# Effect of lower pH at constant low pCO2 on the Thalassiosira pseudonana proteome

Thalassiosira pseudonana was grown in pH-stat cultures at low pCO2 with either low or high pH. Because pCO2 is the same in both, this comparison isolates the effect of pH itself on protein abundance, separate from the carbon concentrating mechanism's response to CO2 limitation.

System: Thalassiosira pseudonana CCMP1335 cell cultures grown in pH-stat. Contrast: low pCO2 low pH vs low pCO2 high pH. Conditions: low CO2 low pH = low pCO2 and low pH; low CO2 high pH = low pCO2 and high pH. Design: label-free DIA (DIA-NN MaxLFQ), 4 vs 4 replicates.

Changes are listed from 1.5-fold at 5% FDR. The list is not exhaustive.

Of 7939 proteins compared, 3 were higher and 1 lower in “low CO2 low pH” than in “low CO2 high pH”.

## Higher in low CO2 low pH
- THAPSDRAFT_24465 (Uncharacterized protein) [B8CA87]  2.2×, 4/4 agree
- THAPSDRAFT_4358 (Uncharacterized protein) [B8BZ21]  1.7×, 4/4 agree
- THAPS_10842 (Uncharacterized protein) [B5YLN4]  1.6×, 4/4 agree

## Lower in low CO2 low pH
- THAPSDRAFT_264357 (Copper transporter, ATP dependent) [B8LCF5]  1.6×, 4/4 agree

Very few proteins differ, and the changes are modest; three of the four are uncharacterized. A copper-transporting ATPase is lower at low pH.